## K Homology domain-containing protein (LOC100799901) in Glycine max

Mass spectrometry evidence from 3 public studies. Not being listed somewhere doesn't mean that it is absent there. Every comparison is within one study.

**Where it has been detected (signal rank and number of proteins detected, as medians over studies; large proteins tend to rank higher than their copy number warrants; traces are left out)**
radicle — no. 1300 of 3100 (1 study)
root — no. 1900 of 5500 (1 study)
leaf — no. 1100 of 1900 (1 study)